Title: Organic acids and bile acids in serum of Apc Min/+ mice fed standard chow

Apc Min/+ mice carry a truncating mutation in the Apc tumour suppressor gene and spontaneously develop intestinal adenomas. Female mice were kept for 8 weeks on purified AIN76 chow with no meat added, as the control arm of a dietary meat study. Fasting serum was measured with a targeted panel of organic acids and bile acids.

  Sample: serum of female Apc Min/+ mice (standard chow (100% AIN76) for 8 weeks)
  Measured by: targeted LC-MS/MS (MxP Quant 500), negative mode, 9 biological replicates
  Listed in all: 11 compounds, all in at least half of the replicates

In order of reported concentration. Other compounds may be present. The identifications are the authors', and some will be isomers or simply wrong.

1. Lactic acid
2. Succinic acid
3. Hydroxyglutaric acid
4. Aconitic acid
5. Taurocholic acid
6. Cholic acid
7. Taurodeoxycholic acid
8. Hippuric acid
9. Taurochenodeoxycholic acid
10. Chenodeoxycholic acid — detected in 5 of 9
11. Glycocholic acid

Lactate makes up nearly all of it, followed by succinate. Among bile acids, taurocholic acid has the largest share, consistent with taurine conjugation predominating in mice.